**Abhd6 (Monoacylglycerol lipase ABHD6 isoform X2) in Mesocricetus auratus**

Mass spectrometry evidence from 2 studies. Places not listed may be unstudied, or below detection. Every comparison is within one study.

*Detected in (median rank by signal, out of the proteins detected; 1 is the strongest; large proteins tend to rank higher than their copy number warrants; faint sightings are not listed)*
- inferior colliculus: no. 2500 of 5000 (1 study)
- BHK-21 cells: no. 4700 of 7000 (1 study)

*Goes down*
- hamster BHK-21 fibroblast cells | 4 °C cold exposure vs 37 °C | 1.4× (n=4)